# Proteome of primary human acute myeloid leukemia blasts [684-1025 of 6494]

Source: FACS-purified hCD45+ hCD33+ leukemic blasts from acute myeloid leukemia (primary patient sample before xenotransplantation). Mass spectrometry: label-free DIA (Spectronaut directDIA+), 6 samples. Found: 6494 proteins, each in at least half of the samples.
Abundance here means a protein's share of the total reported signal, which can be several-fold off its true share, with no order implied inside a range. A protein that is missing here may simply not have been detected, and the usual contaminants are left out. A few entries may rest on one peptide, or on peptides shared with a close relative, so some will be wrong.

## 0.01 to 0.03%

* AAAS
* ABCF1
* ACAA1
* ACAD9
* ACAP1
* ACAT1
* ACAT2
* ACIN1
* ACOT7
* ACOT9
* ACSF3
* ACSS1
* ACTN1
* ADA
* ADA2
* ADAR
* ADD1
* ADPGK
* ADSL
* AGPS
* AIMP1
* AKR7A2
* ALAD
* ALDH16A1
* ALDH5A1
* ALDH6A1
* ALDH9A1
* ANXA4
* AP1B1
* AP2B1
* AP5M1
* APBB1IP
* ARF4
* Arglu1
* ARHGAP25
* ASPH
* ATP13A1
* ATP5F1A
* ATP5PB
* ATP6AP1
* ATP6V0D1
* BAG1
* BCAT2
* BOP1
* BSG
* BTAF1
* Cab39
* CAD
* CAND1
* CAPN2
* CAPNS1
* CARS1
* CASP8
* CBFB
* CBX5
* CCS
* CD44
* CD47
* CERS2
* CES1
* CHD4
* CNP
* Cops6
* COPS7A
* CPSF1
* CPT2
* CSNK2A2
* CSNK2B
* CUTA
* CYC1
* CZIB
* DAD1
* DAP3
* DARS2
* DCK
* DDAH2
* DERA
* DGLUCY
* DIABLO
* DNAJA1
* DNAJA3
* DNAJC13
* DNMT1
* DOCK2
* DOK3
* DTYMK
* DYNC1H1
* ECPAS
* EEF1B2
* EIF2AK2
* EIF3B
* EIF3F
* EIF3G
* EMG1
* ERLIN2
* EWSR1
* FAM98B
* FARSB
* FASN
* FBP1
* FCGR1A
* FDPS
* FDX1
* FDXR
* FKBP4
* FLNB
* FNBP1
* FTH1
* FUBP3
* GALK1
* GALNT1
* GART
* GBE1
* GCN1
* GFUS
* GMPS
* GOT1
* GPX4
* GSS
* GTF2H3
* HDGFL2
* HIBCH
* HIRA
* HNRNPH2
* HNRNPUL1
* HSP90AB4P
* HSPH1
* ICAM3
* IDH3B
* ILF3
* IMPA1
* IMPDH2
* ITGAM
* ITGAX
* IVD
* KDM3B
* KPNA6
* KPNB1
* KYAT1
* LANCL1
* LAS1L
* LCP2
* LGALS3
* LGALS9
* LIG3
* LPCAT3
* LRRC47
* LSM4
* LUC7L3
* MARS1
* MCCC1
* MCM4
* MCM6
* ME2
* ME3
* MECR
* MICOS13
* MPG
* MRPL1
* MRPL45
* MSH2
* MSH6
* Msi2
* MTPN
* MYL6
* MYO18A
* NAPRT
* NASP
* NAT10
* NCF2
* NCKAP1L
* NDUFA12
* NDUFA4
* NDUFB3
* NDUFS2
* NDUFS5
* NDUFS7
* NDUFV1
* NOL11
* NOP2
* NOP56
* NSFL1C
* NSUN2
* NUBP1
* NUCB2
* NUMA1
* NUP133
* NUP155
* NUP205
* NUP98
* NUTF2
* OGDH
* OGFR
* PABPC4
* PAK2
* PARVG
* PCCB
* PDE12
* PDIA5
* PDLIM1
* PFAS
* PGLS
* PGRMC2
* Phf5a
* PITRM1
* PLCB2
* PLPBP
* PMPCB
* PMS2
* PMVK
* PNKP
* PNPT1
* POLDIP3
* POLR1A
* POLR1E
* PPAT
* PPCS
* PPP1CC
* PPP1R7
* PPP2R1A
* PREB
* PREP
* PRPF6
* PRRC2C
* PRSS57
* PSMA4
* PSMA6
* PSMA7
* PSMB6
* PSMD12
* PSMD13
* PTBP3
* PTPRC
* PUS1
* PYGL
* QKI
* RAB37
* RAB5A
* RAC2
* RASAL3
* RBBP7
* RBM12
* RDH11
* RFT1
* RHOA
* RNASEH2A
* RPA2
* RPA3
* RPL38
* RPL5
* Rprd1b
* RPS21
* RPS23
* RPS3A
* RTCA
* RTCB
* SARS2
* SART3
* SASH3
* SDHA
* SEC24D
* SEC61A1
* SELENOH
* SEPHS1
* SEPTIN6
* SERBP1
* SERPINA3
* SERPINB6
* SERPINB8
* SF1
* SF3A3
* Sh3glb1
* SH3KBP1
* SHMT2
* SLC25A1
* SLC25A20
* SLC25A6
* SLC39A11
* SMAP2
* SMNDC1
* SMU1
* SNU13
* SNX1
* Snx6
* SON
* SPTBN1
* SRP72
* SRRM2
* SRSF11
* STARD3NL
* STOML2
* SUCLA2
* SUCLG1
* SUGT1
* SWAP70
* SYK
* SYTL1
* TAF15
* TBCB
* TCOF1
* TES
* TGFB1
* TIMM44
* TKFC
* TM9SF3
* TMEM192
* TMX3
* TOP2B
* TOR4A
* TPM2
* TPR
* TSN
* TSNAX
* TUBB2A/TUBB2B
* UBA6
* UBA7
* UBE2L3
* UBE2M
* UBP1
* UFL1
* UPF1
* USP39
* VAMP7
* VAPA
* VCL
* VDAC3
* VPS13C
* VPS4B
* WAS
* WASF2
* WASHC5
* WDR36
* WDR82
* XPNPEP1
* XPO1
* XPOT
* XRCC1
* YARS1
* YIPF4
* ZC3H11A
* ZNF512
* ZRANB2